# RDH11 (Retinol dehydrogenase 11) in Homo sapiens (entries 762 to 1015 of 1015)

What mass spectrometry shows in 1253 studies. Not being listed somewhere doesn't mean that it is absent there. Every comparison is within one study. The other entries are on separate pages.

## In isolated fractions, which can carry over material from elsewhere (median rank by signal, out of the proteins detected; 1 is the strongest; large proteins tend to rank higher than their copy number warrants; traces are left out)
HEK293 cells, mitochondria — #770 of 6900 (3 studies, 660 to 1400)
ARPE-19 cells, early endosomes — #470 of 2600 (1 study)
HEK293T cells, mitochondria — #500 of 2800 (2 studies)
SK-N-BE(2)-C cells, plasma membrane — #700 of 4900 (1 study)
HEK293F cells, microsomes — #600 of 3500 (1 study)
MCF7 cells, membrane and organelle fraction — #440 of 1800 (1 study)
Caco-2 cells, membranes — #540 of 2600 (1 study)
engineered vascular tissue, ECM-enriched extract (guanidine) — #940 of 7800 (1 study)
cerebral cortex, microvessels — #860 of 6100 (1 study)
H1299 cells, nuclear inclusions — #650 of 3300 (1 study)
liver, low-speed pellet — #680 of 3600 (1 study)
trophectoderm stem cells, nanovesicles — #520 of 2100 (1 study)
retina, lysis buffer extract — #770 of 4400 (1 study)
SK-BR-3 cells, membranes — #580 of 2500 (1 study)
frontal cortex, sarkosyl-insoluble fraction — #540 of 2100 (1 study)
K562 cells, mitochondria soluble fraction — #550 of 2200 (1 study)
BEAS-2B cells, cytoplasm — #730 of 3800 (1 study)
16HBE14o- cells, microvesicles — #740 of 3800 (1 study)
engineered vascular tissue, soluble extract — #1100 of 8100 (1 study)
platelets, secretome — #530 of 1900 (1 study)
MIA PaCa-2 cells, membranes — #590 of 2300 (1 study)
PC-3 cells, extracellular vesicles — #740 of 3600 (1 study)
P493-6 cells, membranes — #650 of 2700 (1 study)
HCT116 cells, mitochondria — #660 of 2700 (1 study)
LNCaP cells, extracellular vesicles — #800 of 3800 (1 study)
glioblastoma cells, mitochondria-associated membranes — #1100 of 7500 (1 study)
iPSC-derived cortical neurons, insoluble fraction — #750 of 3200 (1 study)
kidney organoids, cellular fraction — #860 of 4100 (1 study)
iPSC-derived cardiac fibroblast matrix, decellularized extracellular matrix — #1000 of 5700 (1 study)
NCCIT cells, membranes — #800 of 3400 (1 study)
HAP1 cells, mitochondria — #720 of 2700 (1 study)
vascular smooth muscle cells, extracellular vesicles — #880 of 3900 (1 study)
spinal cord, synaptoneurosomes — #1000 of 5500 (1 study)
angular gyrus, Sarkosyl-soluble fraction — #920 of 4000 (1 study)
virions (Zaire ebolavirus with Homo sapiens) — #850 of 3300 (1 study)
HEK293 cells, soluble fraction — #970 of 4200 (1 study)
K562 cells, mitochondria — #900 of 3100 (1 study)
metastatic melanoma tissue, extracellular vesicles — #1300 of 6000 (1 study)
brain white matter, myelin — #1100 of 4600 (1 study)
cerebral cortex, synaptoneurosomes — #1300 of 5400 (1 study)
foreskin fibroblasts, cytoplasm — #1400 of 5900 (1 study)
hippocampus, lysis buffer extract — #1200 of 4300 (1 study)
fibroblasts, organelles — #1600 of 6700 (1 study)
fibroblasts, organelles (Homo sapiens with Murine respirovirus) — #1600 of 6700 (1 study)
HEK293F cells, cytoplasm — #1600 of 5700 (1 study)
IMR-90 cells, soluble fraction — #1800 of 7100 (1 study)
Huh7 cells, cytoplasm — #1700 of 5700 (1 study)
LAPC-4 cells, extracellular vesicles — #1700 of 5600 (1 study)

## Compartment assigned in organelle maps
endoplasmic reticulum — U2OS cells, Flp-In 293 cells, MRC-5 cells, fibroblasts, liver, HEK293 cells, SGBS adipocytes, THP-1 cells, iNeurons, CFBE41o- cells, A549 cells

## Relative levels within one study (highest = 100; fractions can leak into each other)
prostate cancer cell lines 100, upper aerodigestive tract cancer cell lines 86, central nervous system cancer cell lines 65, biliary tract cancer cell lines 64, down to haematopoietic and lymphoid cancer cell lines 31
MDA-MB-453 cells 100, SUM185PE cells 79, BT-549 cells 72, MDA-MB-231 cells 58, down to HCC1599 cells 34
hepatocytes 100, Kupffer cells 23, hepatic stellate cells 16, liver sinusoidal endothelial cells 10
induced pluripotent stem cells 100, HT-29 cells 53, RKO cells 30
ME-1 cells 100, SET-2 cells 95, KG-1 cells 84, Mono-Mac-6 cells 83, down to SKM-1 cells 27
SK-MEL-3 cells 100, RPMI-7951 cells 50, SH-4 cells 46, G-361 cells 30, down to A375 cells 20
SU.86.86 cells 100, TT cells 71, KYSE-270 cells 53, COR-L24 cells 26
fractions of trophectoderm stem cells: nanovesicles 100, whole 38, extracellular vesicles 26
CAL-33 cells 100, Jurkat cells 69, SK-N-AS cells 52, HEK293T cells 50
PLC/PRF/5 cells 100, Huh7 cells 55, HuH-1 cells 52, SNU-182 cells 50, down to HuH-6 cells 25
NCI-H1975 cells 100, NCI-H2030 cells 92, SK-MEL-2 cells 82, BLM cells 81, down to K562 cells 26
SW1990 cells 100, Panc 10.05 cells 67, HPAC cells 33, MIA PaCa-2 cells 29, down to AsPC-1 cells 27
LNCaP cells 100, RKO cells 16, HepG2 cells 13, A549 cells 12, down to HEK293 cells 6
PLC/PRF/5 cells 100, Huh7 cells 56, HuH-1 cells 52, SNU-182 cells 50, down to Huh-6 cells 26
astrocytes 100, GIN28 cells 75, GIN8 cells 44, GIN31 cells 31
CaOV3 cells 100, NIH:OVCAR-3 cells 63, ES-2 cells 54, KURAMOCHI cells 46, down to OVSAHO cells 22
fractions of HEK293T cells: REEP5-positive ER membrane vesicles 100, microsomes 7, whole 2
fractions of HEK293T cells: SEC61b-positive ER membrane vesicles 100, microsomes 15, whole 6
fractions of MDA-MB-231 cells: blebbisomes 100, motile vesicles 84, large extracellular vesicles 49, small extracellular vesicles 14

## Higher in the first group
human 1BR3-hTERT immortalized fibroblasts; 6 Gy irradiation (48 h) vs untreated, in PBRM1 knockout cells: 1.4-fold (n=2)
human 22Rv1 prostate cancer cells; PeS-9 (4 µM, 48 h) vs DMSO vehicle: 1.6-fold (n=3)
human 22Rv1 prostate cancer cells vs human RWPE-1 benign prostate epithelial cells; 22Rv1 prostate cancer cells vs benign RWPE-1 cells, both in MEM: 5.2-fold (n=3)
adrenal gland tissue from children; adrenocortical tumour vs normal adrenal tissue: 2.1-fold (n=32)
human ASC/TERT1 adipose-derived mesenchymal stem cells carrying an empty vector; osteogenic induction for 14 days vs growth medium (day 0), mock control cells: 2.6-fold (n=3)
sorted CD14++CD16- classical blood monocytes of adults; ARDS vs healthy control: 5.6-fold (n=4)
human bone marrow-derived mesenchymal stromal cells expanded in culture; adipogenic differentiation (14 days) vs undifferentiated: 2.6-fold (n=5)
surgically resected breast tissue from patients with triple-negative breast cancer; triple-negative breast tumor vs matched adjacent non-tumor tissue: 1.6-fold (n=9)
primary chronic lymphocytic leukemia B cells from peripheral blood of patients, cultured ex vivo; 96 h after BCR stimulation vs before stimulation: 2.7-fold (n=6)
cultured human cells (FamC set); Torin plus ATR inhibitor vs Torin alone: 1.5-fold (n=4)
cultured human cells (FamB set); Torin plus ATR inhibitor vs Torin alone: 1.4-fold (n=4)
cultured human cells; FBL knockdown vs scrambled control, 96 h: 1.4-fold (n=3)
cultured human cells; STM METTL3 inhibitor vs DMSO: 1.5-fold (n=4)
pan-cytokeratin-positive keratinocytes laser-microdissected from FFPE skin biopsies of people; toxic epidermal necrolysis vs healthy skin: 1.6-fold (n=5)
human gingival fibroblasts cultured in vitro; HSV-1 infection 72 h vs 0 h: 1.5-fold (n=3)
crude chromatin fraction of human HEK293 cells; heat shock vs control: 2-fold (n=3)
crude chromatin fraction of human HEK293 cells; heat shock followed by recovery vs control: 1.5-fold (n=3)
human Flp-In T-REx HEK293 cells inducibly expressing V5-FLAG-tagged GCase or empty vector; E326K GCase overexpression vs empty vector: 1.4-fold (n=2)
human HEK293 cells; SDHA knockout vs control: 1.5-fold (n=3)
human HEK293 wild-type cells; hypoxia (1% O2, 1 week) vs normoxia (21% O2): 1.6-fold (n=3)
human HEK293T cells; MG132 vs DMSO in cysteine-free medium: 3.6-fold (n=4)
CD34-positive hematopoietic stem cells from mobilized peripheral blood of healthy donors, expanded in vitro; 14 days on 2D polystyrene vs day 0: 1.8-fold (n=4)
CD34-positive hematopoietic stem cells from mobilized peripheral blood of healthy donors, expanded in vitro; 14 days on 3D PDMS scaffolds vs day 0: 1.7-fold (n=4)
human HFF-1 foreskin fibroblasts; HCMV infection (48 h) vs mock, in wild-type cells: 1.8-fold (n=4)
immortalized human gingival keratinocyte HGEK-16 cells; HK83 Δhcp vs wild-type HK83, both with A. actinomycetemcomitans JP2: 1.6-fold (n=6)
human HT-1080 fibrosarcoma cells; miR-940 overexpression vs control pre-miR transfection: 2-fold (n=4)
human HT-1080 fibrosarcoma cells; RSL3 vs vehicle (DMSO): 1.3-fold (n=3)
human HT-1080 cells; PSTK knockout vs wild type, both treated with BSO: 1.6-fold (n=5)
human imBMEP-A immortalized bone marrow erythroid progenitor cells; day 7 vs day 0 of differentiation: 1.8-fold (n=8)
proliferative early-passage human IMR90 lung fibroblasts; Inflachromene (5 days) vs untreated: 2.3-fold (n=3)
proliferative early-passage human IMR90 lung fibroblasts; serum starvation (0.01% FBS, 1 day) vs complete medium: 1.7-fold (n=3)
day-12 induced neurons derived from human H9 embryonic stem cells; ATG12 knockout vs wild type: 1.5-fold (n=3)
human iPSC-derived NGN2-induced glial-free excitatory neurons (igNeurons) differentiated from iPSCs; day 40 neurons vs undifferentiated iPSCs: 1.5-fold (n=3)
human H9 embryonic stem cell-derived induced neurons at day 20 of differentiation; ATG12 knockout vs wild type: 1.4-fold (n=4)
laser-microdissected inner epidermis (excluding stratum corneum) of human skin biopsies; lesional vs non-lesional skin of psoriasis patients: 1.8-fold (n=8)
human iPSC-derived cardiomyocytes; day 60 vs day 5 of maturation, cTnC D65A mutant: 2.9-fold (n=3)
human induced pluripotent stem cells differentiated into keratinocytes in culture; day 17 of differentiation vs day 0: 1.7-fold (n=5)
human Ff-I01 iPSCs differentiated into hepatocyte-like cells in 2D culture; day 4 of differentiation vs day 0 iPSCs: 2.4-fold (n=2)
human Ff-I01 iPSCs differentiated into hepatocyte-like cells in 2D culture; day 7 of differentiation vs day 0 iPSCs: 3.7-fold (n=3)
human Ff-I01 iPSCs differentiated into hepatocyte-like cells in 2D culture; day 9 of differentiation vs day 0 iPSCs: 3.7-fold (n=3)
human Ff-I01 iPSCs differentiated into hepatocyte-like cells in 2D culture; day 11 of differentiation vs day 0 iPSCs: 2.8-fold (n=3); this study has 3 more such comparisons
human JeKo-1 mantle cell lymphoma cells with CRISPR activation; CTL019 CAR-T cells (3 days) vs no CAR-T cells, non-targeting control: 1.6-fold (n=3)
lysosomes isolated by Lyso-IP from human K562 CRISPRi cells (total lysosomal extract); ATP6V1E1 knockdown vs non-targeting control: 1.6-fold (n=3)
human K562 chronic myeloid leukemia cells and their imatinib-resistant derivative ImR; imatinib-resistant ImR vs parental K562, both drug-free: 1.9-fold (n=4)
immortalized human KM155C25 skeletal muscle satellite cells; differentiation day 4 (96 h) vs proliferating myoblasts (day -1): 1.4-fold (n=3)
human LNCaP prostate cancer cells vs human RWPE-1 benign prostate epithelial cells; LNCaP prostate cancer cells vs benign RWPE-1 cells, both in MEM: 7.6-fold (n=3)
human LNCaP cells grown in charcoal-stripped serum medium; 10 nM R1881 vs ethanol vehicle: 2.1-fold (n=3)
human LNCaP cells; compound T (48 h) vs DMSO: 1.5-fold (n=3)
human LUHMES cells differentiated towards neurons in culture; day 15 of differentiation vs day 0, wild type: 1.6-fold (n=3)
monocyte-derived myeloid cells from healthy human blood donors vs monocytes from healthy human blood donors; M1 macrophages vs monocytes: 4-fold (n=3)
monocyte-derived myeloid cells from healthy human blood donors vs monocytes from healthy human blood donors; M2 macrophages vs monocytes: 4.4-fold (n=3)
human MCF10A cells; TGF-β1 (10 days) vs untreated: 1.4-fold (n=2)
human MCF7 breast cancer cells; long-term estrogen-deprived (LTED) cells in their own estrogen-free medium vs parental cells in normal medium: 1.6-fold (n=3)
human MCF7 breast cancer cells; long-term estrogen deprivation vs parental regular medium: 1.6-fold (n=3)
human MDA-MB-231 breast cancer cells; palbociclib (7 days) vs DMSO, in serum-containing medium: 1.6-fold (n=2)
human MDA-MB-231 breast cancer cells; palbociclib (7 days) vs DMSO, serum-free medium for the last 24 h: 1.5-fold (n=3)
human MO3.13 oligodendroglial cell line; PMA vs untreated: 1.7-fold (n=3)
primary human myotubes differentiated in culture from skeletal muscle myoblasts in serum-free medium; IGF1 supplementation vs none, day 3 of differentiation: 1.6-fold (n=4)
primary human myotubes differentiated in culture from skeletal muscle myoblasts in serum-free medium; IGF1 supplementation vs none, day 5 of differentiation: 1.5-fold (n=4)
primary human myotubes differentiated in culture from skeletal muscle myoblasts in serum-free medium; day 10 vs day 1 of differentiation, with IGF1: 1.9-fold (n=4)
human OMM2.5 uveal melanoma cells expressing Cas9 with a doxycycline-inducible CDS2 sgRNA; doxycycline-induced CDS2 knockout vs DMSO vehicle: 1.3-fold (n=3)
human pancreatic ductal adenocarcinoma cells; JWJ-01-306 (5 days) vs DMSO: 2.2-fold (n=3)
human pancreatic ductal adenocarcinoma cells; sotorasib plus JWJ-01-306 vs sotorasib alone (5 days): 1.8-fold (n=3)
pancreatic cells differentiated in vitro from human embryonic stem cell line HUES8; day 59 duct-like organoids vs day 13 pancreatic progenitors: 3.2-fold (n=3)
human PaTu-8902 pancreatic cancer cells; 500 nM brequinar (7 days) vs DMSO: 1.6-fold (n=3)
human PaTu-8902 pancreatic cancer cells; 5 uM brequinar (7 days) vs DMSO: 1.8-fold (n=3)
human PaTu-8988T pancreatic cancer cells; 5 uM brequinar (24 h) vs DMSO: 1.4-fold (n=3)
human PC3 prostate cancer cells vs human RWPE-1 benign prostate epithelial cells; PC3 prostate cancer cells vs benign RWPE-1 cells, both in MEM: 2.7-fold (n=3)
human ReNcell neural stem cells differentiated into neurons; day 8 vs day 0 of neuronal induction, 2D culture: 1.8-fold (n=2)
human ReNcell neural stem cells differentiated into neurons; day 18 vs day 0 of neuronal induction, 2D culture: 2-fold (n=2)
human ReNcell neural stem cells differentiated into neurons; day 8 vs day 0 of neuronal induction, 3D culture: 1.7-fold (n=2)
human ReNcell neural stem cells differentiated into neurons; day 18 vs day 0 of neuronal induction, 3D culture: 2.2-fold (n=2)
human RPE1 cells arrested in G1 with palbociclib; palbociclib alone (enlarged) vs palbociclib plus Torin1 for 6 days: 1.6-fold (n=3)
human SH-SY5Y neuroblastoma cells; differentiated vs undifferentiated, wild type: 1.8-fold (n=3)
human SH-SY5Y neuroblastoma cells; retinoic acid in 10% FBS for 6 days vs undifferentiated: 3.4-fold (n=3)
human SH-SY5Y neuroblastoma cells; retinoic acid then retinoic acid plus TPA in 10% FBS for 6 days vs undifferentiated: 2.7-fold (n=3)
human SH-SY5Y neuroblastoma cells; retinoic acid in 3% FBS for 6 days vs undifferentiated: 2.4-fold (n=3)
human SH-SY5Y neuroblastoma cells; differentiation for 10 days vs undifferentiated, wild type: 2.4-fold (n=3)
human SW620 colorectal cancer cells; oxaliplatin vs untreated, both with OGT knockdown: 2.2-fold (n=3)
in vitro stimulated primary human T cells; chronic vs acute stimulation at day 8: 1.8-fold (n=3)
undifferentiated human THP-1 monocytic cells; 20 nm ammonium gold nanoparticles (15 µg/mL, 24 h) vs untreated: 1.6-fold (n=3)
PMA-differentiated human THP-1 macrophages vs human THP-1 cells; PMA-differentiated M0 macrophages vs undifferentiated THP-1 monocytes: 2.4-fold (n=3)
human TIG-3 diploid fibroblasts and lines derived from them; H-RAS G12V transformed vs immortalized parent line: 1.7-fold (n=4)
human U1 promonocytic cells latently infected with HIV-1; DON plus prostratin vs untreated: 1.3-fold (n=3)
human U937 promonocytic cells; DON vs untreated: 1.4-fold (n=3)
human U937 promonocytic cells; DON plus prostratin vs untreated: 1.4-fold (n=3)
tissue-engineered human veins; reconditioning with whole blood vs decellularized: 1.7-fold (n=15)

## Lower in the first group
human 22Rv1 prostate cancer cells; long-term zinc treatment vs untreated: 3.4-fold (n=3)
primary human brain astrocytes cultured from healthy cortical tissue; SARS-CoV-2 infection vs mock: 1.6-fold (n=3)
primary human brain astrocytes cultured from healthy cortical tissue; HIV-1 and SARS-CoV-2 co-infection vs mock: 1.5-fold (n=3)
chromatin fraction of human BLaER1 cells; 24 h after induction vs uninduced, both DMSO vehicle: 1.7-fold (n=3)
brain tissue from human donors; c9+FTLD-TDP vs healthy control: 3.8-fold (n=10)
human C3A hepatocellular carcinoma cells; 3D culture vs 2D culture: 1.6-fold (n=3)
cultured human cells (FamC set); Torin vs DMSO: 1.9-fold (n=4)
cultured human cells (FamB set); Torin vs DMSO: 1.5-fold (n=4)
embryoid bodies differentiated from human hi12 iPSCs vs human hi12 induced pluripotent stem cells; embryoid bodies vs iPSCs: 1.5-fold (n=3)
embryoid bodies differentiated from human H9 embryonic stem cells vs human H9 embryonic stem cells; embryoid body differentiation vs undifferentiated stem cells: 1.4-fold (n=3)
frontal cortex tissue homogenates from human donors; cerebral amyloid angiopathy vs non-demented controls (Braak 0-3): 1.9-fold (n=5)
patient-derived GNS166 glioma stem cells cultured as adherent neural stem cell cultures; 5 µM FRB44 vs untreated: 1.5-fold (n=4)
human HEK293T cells; miR-34a vs negative control siRNA: 1.9-fold (n=5)
human HEK293T cells; abasic-modified miR-34a vs negative control siRNA: 1.8-fold (n=5)
human HT-29 colorectal adenocarcinoma cells; 25 µM mitragynine (24 h) vs DMSO vehicle: 1.8-fold (n=5)
induced hepatocytes differentiated from human iPSCs in culture vs human induced pluripotent stem cells; induced hepatocytes vs iPSCs, both control: 2.1-fold (n=5)
H9 human embryonic stem cells differentiating into induced neurons by NGN2 induction; day 2 vs day 0 of neuronal differentiation: 1.4-fold (n=2)
H9 human embryonic stem cells differentiating into induced neurons by NGN2 induction; day 4 vs day 0 of neuronal differentiation: 2.1-fold (n=2)
H9 human embryonic stem cells differentiating into induced neurons by NGN2 induction; day 6 vs day 0 of neuronal differentiation: 1.8-fold (n=2)
H9 human embryonic stem cells differentiating into induced neurons by NGN2 induction; day 8 vs day 0 of neuronal differentiation: 1.4-fold (n=2)
human JeKo-1 mantle cell lymphoma cells with CRISPR activation; RNF19B activation vs non-targeting control, both after CTL019 CAR-T cells: 1.7-fold (n=3)
lysosomes isolated by Lyso-IP from human K562 CRISPRi cells (total lysosomal extract); MYLIP knockdown vs non-targeting control: 1.4-fold (n=3)
liver tissue from patients with hepatocellular carcinoma; hepatocellular carcinoma tumor vs adjacent non-tumor tissue: 2-fold (n=124)
formalin-fixed paraffin-embedded liver tissue from patients with hepatocellular carcinoma; lymphocyte-rich hepatocellular carcinoma vs adjacent normal tissue: 2-fold (n=13)
RIPA-soluble protein fraction of human liver tissue; severe alcohol-related hepatitis vs healthy liver: 3.1-fold (n=11)
RIPA-soluble protein fraction of human liver tissue; severe alcohol-related hepatitis vs alcohol-related cirrhosis: 2.5-fold (n=12)
RIPA-insoluble protein fraction of human liver tissue; severe alcohol-related hepatitis vs alcohol-related cirrhosis: 2-fold (n=11)
human MCF-7 breast cancer cells; FGF2 (24 h) vs control: 1.6-fold (n=3)
human MDA-MB-231 breast cancer cells; CASP3 shRNA vs scrambled shRNA, 3 days after transduction: 1.5-fold (n=2)
formalin-fixed paraffin-embedded pancreas tissue from people; pancreatic ductal adenocarcinoma vs normal: 1.6-fold (n=9)
human induced pluripotent stem cell-derived retinal pigment epithelium monolayers; 48 h after enzymatic dissociation vs undissociated monolayer: 1.5-fold (n=3)
skin tape strips from adults with moderate-to-severe atopic dermatitis, abrocitinib arm; abrocitinib 4 weeks vs before treatment, lesional skin: 2.2-fold (n=11)
sonicate fluid from arthroplasty components removed at revision surgery from people; periprosthetic joint infection vs non-infectious arthroplasty failure: 1.6-fold (n=24)
human pluripotent stem cells differentiating into cerebral organoids; 4 days vs 0 min of differentiation: 1.3-fold (n=4)
human SW620 colorectal adenocarcinoma cells vs human SW480 colorectal adenocarcinoma cells; SW620 vs SW480 cells: 1.3-fold (n=3)
chromatin fraction of human U2OS cells; H2O2 (60 min) vs untreated: 1.7-fold (n=4)
human WERI-RB1 retinoblastoma cells; etoposide-resistant WERI-ETOR vs parental WERI-RB1: 1.6-fold (n=5)

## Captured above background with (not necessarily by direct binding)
anti-HA pull-downs of ER-enriched post-mitochondrial fractions from human A549 cells; calnexin-HA pull-down vs untagged-cell pull-down, mock-infected: 5.5-fold (n=6)
streptavidin pull-downs of mitochondrial fractions from human cultured cells expressing TurboID (BF) fusions; ATP5A pull-down vs mitochondrial-targeted control, empty vector, DMSO: 2.8-fold (n=3)
GFP pull-downs from human cultured epithelial cells; TXNDC15-GFP pull-down vs control IP: quantified only in TXNDC15-GFP IP (n=2)
neutravidin pull-downs of clicked probe-labeled proteins from human epithelial cancer cells; x-alk-IAA probe with UV vs DMSO vehicle: quantified only in x-alk-IAA UV (n=4)
neutravidin pull-downs of clicked probe-labeled proteins from human epithelial cancer cells; x-alk-TA probe with UV vs without UV: 3-fold (n=4)
anti-V5 nanobody pull-downs from Toxoplasma gondii ME49-infected human foreskin fibroblasts; V5-MOSPD2 pull-down vs untagged control pull-down: quantified only in V5-MOSPD2 bait (n=2)
anti-HA pull-downs from human glioblastoma cells; CD47 delta TM pull-down vs control vector: quantified only in CD47 delta TM (n=4)
Sec61b pull-downs from human HEK293 cells; wild-type Sec61b pull-down vs control pull-down: 8-fold (n=2)
Sec61b pull-downs from human HEK293 cells; wild-type Sec61b pull-down with ER stress-inducing drug vs control pull-down: 7.6-fold (n=2)
anti-FLAG pull-downs from human HEK293 cells; FLAG-SFXN4 pull-down vs control pull-down: 2.3-fold (n=3)
Strep-Tactin pull-downs from human HEK293 Jump-In cells expressing Strep-HA tagged bait; SLC6A8 wild-type pull-down vs GFP alone: 11-fold (n=2)
APEX2 proximity-labelling streptavidin pull-downs from human HEK293 Flp-In T-REx cells; APEX2-ULK1 vs APEX2 alone, both with FIP200 siRNA: 2.4-fold (n=3)
streptavidin pull-downs of biotinylated proteins from human HEK293 cells expressing split-TurboID constructs; RAB5C-SAMM50 split-TurboID vs SAMM50 C-terminal half alone, both with Twinkle K319E expression: quantified only in RAB5C-SAMM50 split (n=4)
anti-GFP pull-downs from human HEK293 cells; GFP-NRBP1 pull-down vs wild-type cells (no GFP), untreated: 2.4-fold (n=5, technical repeats)
Strep affinity pull-downs from human HEK293T cells; TwinStrep-AMPK alpha1 pull-down vs vector control pull-down: 3.8-fold (n=3)
Strep-Tactin pull-downs from human HEK293T whole cell extract; Strep-tagged ubiquitin pull-down vs empty beads: quantified only in Ub wild type (n=3)
probe-labelled, click-enriched proteins from human HEK293T cells overexpressing ZDHHC20; ZDHHC20(Y181G) vs wild-type ZDHHC20, both labelled with 18-Bz probe: 3.6-fold (n=4)
anti-GFP pull-downs from human HEK293T cells transiently expressing split-Venus fragments; FAM134C homodimer pull-down vs Venus fragments alone: quantified only in FAM134C homodimer (n=3)
anti-GFP BiCAP pull-downs from human HEK293T cells co-expressing V1 and V2 constructs; FAM134B BiCAP pull-down vs control vector pull-down: 3.6-fold (n=3)
anti-GFP BiCAP pull-downs from human HEK293T cells co-expressing V1 and V2 constructs; FAM134B BiCAP pull-down vs control vector pull-down, both with Torin 1: 5-fold (n=3)
pull-downs of SFB-tagged proteins from human HEK293T cells; SFB-FAM134B pull-down vs SFB-empty pull-down, both with non-targeting siRNA: 3.2-fold (n=3)
anti-myc pull-downs from human HEK293T cells; EMC1-myc (Bpa variants) pull-down vs empty vector control: 3.2-fold (n=4)
human HEK293T cells expressing EMC3-mScarlet epitope-tag constructs; ER-tag anti-HA IP vs control-tag IP: 31-fold (n=3)
streptavidin pull-downs of biotinylated proteins from human HEK293 T-REx cells expressing miniTurboID-V5; PRICKLE2 miniTurboID vs miniTurboID alone: 3.6-fold (n=5)
anti-His magnetic bead pull-downs from lysates of human Huh7 cells; His-VHHp62 pull-down vs beads without VHHp62: 2-fold (n=3)
streptavidin pull-downs from human cells with doxycycline-induced NRAS Q61R expression after 14 days of senescence induction; 673A-Ald probe pull-down vs DMSO no-probe control: 3.8-fold (n=4)
StcE E447D mucin pull-downs from human OVCAR-3 ovarian cancer cell lysate vs human OVCAR-3 ovarian cancer cell lysate; StcE E447D pull-down vs unenriched lysate: 23-fold (n=3)
probe-labelled, click-enriched proteins from human PANC-1 cells overexpressing ZDHHC20; ZDHHC20(Y181G) vs wild-type ZDHHC20, both labelled with 18-Bz probe: 3.3-fold (n=4)
streptavidin-enriched proteins from human SJSA-1 cells photo-crosslinked with clickable probes; probe 2 vs Navtemadlin alone without probe: 2.3-fold (n=4)
biotin-azide Neutravidin pull-downs of photo-crosslinked probe-labelled proteins from human SJSA-1 cells; OB-b3 probe (1 µM) vs null probe (20 µM): 3.3-fold (n=4)
biotin-azide Neutravidin pull-downs of photo-crosslinked probe-labelled proteins from human SJSA-1 cells; OP-1 probe (10 µM) vs null probe (20 µM): 2.2-fold (n=4)
biotin-azide Neutravidin pull-downs of photo-crosslinked probe-labelled proteins from human SJSA-1 cells; PP-2 probe (5 µM) vs null probe (20 µM): 3.3-fold (n=4)
streptavidin-type (NeutrAvidin) enrichment of probe-labelled proteins from human SJSA-1 cells; OB-b3 probe vs parent compound OB-b alone: quantified only in probe (n=4)

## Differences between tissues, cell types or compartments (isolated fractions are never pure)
Homo sapiens; embryonal carcinoma cells vs foreskin fibroblasts: 2.1-fold lower (n=3)
Homo sapiens; primary adipocytes vs stromal vascular fraction: 1.7-fold lower (n=7)
extracellular vesicles isolated by density gradient from postmortem brain tissue of individuals with Alzheimer's disease; density fraction 4 (endo-lysosomal-enriched EVs) vs fraction 1 (plasma membrane-enriched EVs): 3.1-fold higher (n=8)
extracellular vesicles isolated by density gradient from postmortem brain tissue of individuals with Alzheimer's disease; density fraction 8 vs fraction 1: 3.7-fold higher (n=5)
Homo sapiens CD4+ T cells; membrane/organelle fraction vs cytosol, resting cells: 5.9-fold higher (n=3)
cortical brain tissue of healthy adult humans; isolated cerebral vessels vs bulk cortical tissue: 3.5-fold higher (n=4)
laser-microdissected epithelial cells from human fallopian tube lesions and high-grade serous carcinoma; FOXJ1-positive vs FOXJ1-negative epithelium: 2-fold lower (n=25)
Homo sapiens; foreskin fibroblasts vs H9 embryonic stem cells: 1.4-fold lower (n=3)
Homo sapiens; foreskin fibroblasts vs HS980 embryonic stem cells: 1.4-fold lower (n=3)
Homo sapiens foreskin fibroblasts; nuclear vs cytoplasmic fraction, mock-infected: 7.3-fold lower (n=3)
Homo sapiens HEK293F cells; nuclear fraction vs cytoplasmic fraction: 3.2-fold lower (n=4)
human HEK293T cells expressing cleavable epitope-tagged REEP5; microsomes vs cell lysate: 2.6-fold higher (n=3)
human HEK293T cells expressing cleavable epitope-tagged SEC61b; microsomes vs cell lysate: 2.2-fold higher (n=3)
Homo sapiens; hepatic stellate cells vs hepatocytes: 5.7-fold lower (n=3)
Homo sapiens; HT-29 cells vs iPSCs: 1.8-fold lower (n=3)
Homo sapiens; Huh-7 Lunet hepatoma cells vs HEK293 cells: 2-fold higher (n=4)
Homo sapiens; hiPS cells vs HEK293 cells, both carrying inducible KRAB-dCas9: 1.6-fold higher (n=3)
Homo sapiens; KURAMOCHI vs OVSAHO cells: 2.1-fold higher (n=6)
Homo sapiens; KURAMOCHI vs CAOV3 cells: 2.2-fold lower (n=6)
Homo sapiens; liver sinusoidal endothelial cells vs hepatocytes: 9.1-fold lower (n=3)
Homo sapiens; MCF-7 vs HEK293 cells: 2.2-fold higher (n=3)
extracellular vesicles from human MDA-MB-231 breast cancer cells; MoVes vs small EVs: 6.2-fold higher (n=3)
Homo sapiens; stroma vs tumor epithelium: 3.5-fold lower (n=15)
Homo sapiens; PC3 vs 22RV1 cells, both vehicle controls in full medium: 2.3-fold higher (n=2)
Homo sapiens prefrontal cortex; large EVs vs small EVs, both from non-demented controls: 2.5-fold lower (n=3, technical repeats)
Homo sapiens; RKO cells vs iPSCs: 3.3-fold lower (n=3)
Homo sapiens trophectoderm stem cells; extruded nanovesicles vs whole cell lysate: 2.1-fold higher (n=5)
Homo sapiens; whole adipose tissue vs stromal vascular fraction: 1.7-fold lower (n=7)

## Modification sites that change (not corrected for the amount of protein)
K112 ubiquitination (diGly remnant on lysine) (Q8TC12): human SH-SY5Y cells; CCNF knockout vs wild type: 1.7-fold higher (n=4)